EIF3G, Eukaryotic translation initiation factor 3 subunit G in Sus scrofa

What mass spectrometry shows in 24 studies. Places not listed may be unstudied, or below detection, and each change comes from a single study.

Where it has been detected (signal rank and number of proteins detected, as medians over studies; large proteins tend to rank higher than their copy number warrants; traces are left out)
pituitary gland	rank 790 of 6400 (1 study)
stomach fundus	rank 610 of 2400 (1 study)
liver	rank 1100 of 5600 (1 study)
IPEC-J2 cells (Sus scrofa with Salmonella enterica)	rank 690 of 2100 (1 study)
IPEC-J2 cells	rank 720 of 2000 (1 study)
left atrium	rank 1200 of 5200 (1 study)
longissimus dorsi muscle	rank 1200 of 5100 (1 study)
right atrium	rank 1300 of 5200 (1 study)
anterior pituitary cells	rank 1400 of 6400 (1 study)
left ventricle	rank 1300 of 5000 (1 study)
cecum	rank 1100 of 3500 (1 study)
airway leukocytes	rank 930 of 2400 (1 study)
stomach pylorus	rank 1100 of 3000 (1 study)
ileum	rank 1100 of 3300 (1 study)
peripheral blood mononuclear cells	rank 1100 of 2800 (1 study)
duodenum	rank 1200 of 3500 (1 study)
right ventricle	rank 1500 of 5000 (1 study)
skeletal muscle	rank 1200 of 3000 (1 study)
lung	rank 1500 of 4200 (2 studies, 1200 to 1700)
endometrium	rank 1600 of 5100 (1 study)
granulosa cells	rank 1500 of 3700 (2 studies, 950 to 2000)
kidney	rank 1400 of 3300 (1 study)
pancreas	rank 1900 of 6000 (1 study)
breast	rank 1200 of 2200 (1 study)
heart	rank 1200 of 2400 (1 study)
vocal fold	rank 1000 of 1600 (1 study)
jejunum	rank 1500 of 3500 (1 study)
lung upper lobe	rank 1400 of 2900 (1 study)
lung	rank 1800 of 4600 (1 study)
lung lower lobe	rank 1500 of 3200 (1 study)
cerebral cortex	rank 2000 of 4600 (1 study)
caudate nucleus	rank 2500 of 5100 (1 study)
heart left ventricle	rank 2100 of 3500 (1 study)

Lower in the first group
exudate from pork longissimus lumborum muscle, peptides below 10 kDa | storage at -2 C for 25 days vs fresh | quantified only in fresh (n=3)
exudate from pork longissimus lumborum muscle, peptides below 10 kDa | storage at 4 C for 15 days vs fresh | quantified only in fresh (n=3)